== Calmodulin (CAM), Plasmodium falciparum ==

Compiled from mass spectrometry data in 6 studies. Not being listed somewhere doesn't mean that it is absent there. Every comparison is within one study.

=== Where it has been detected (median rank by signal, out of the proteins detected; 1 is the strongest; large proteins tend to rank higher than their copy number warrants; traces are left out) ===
• stage V gametocytes  no. 62 of 2300 (1 study)
• asexual blood stage (Plasmodium falciparum with Homo sapiens)  no. 310 of 5900 (1 study)
• cultured cells  no. 490 of 3800 (2 studies, 390 to 590)
• gametocytes  no. 610 of 3300 (2 studies, 570 to 640)
• ookinetes  no. 580 of 1400 (1 study)

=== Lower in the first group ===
• Plasmodium falciparum IGP2 gametocytes in cultured human red blood cells | DPL deletion vs wild type, day 9 | 1.6-fold (n=4)
• Plasmodium falciparum IGP2 gametocytes in cultured human red blood cells | DPL deletion vs wild type, day 12 | 1.5-fold (n=4)